Title: 5576934 – Vesicle trafficking protein SEC22, Aedes aegypti

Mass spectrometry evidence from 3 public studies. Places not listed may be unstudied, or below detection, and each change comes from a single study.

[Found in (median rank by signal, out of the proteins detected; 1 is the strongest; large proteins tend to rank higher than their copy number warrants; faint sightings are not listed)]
- Aag-2 cells (Aedes aegypti with Chikungunya virus) [rank 550 of 1300 (1 study)]
- Aag-2 cells [rank 640 of 1400 (1 study)]
- midgut [rank 1100 of 2900 (1 study)]
- testis (Aedes aegypti with Wolbachia pipientis) [rank 1600 of 2400 (1 study)]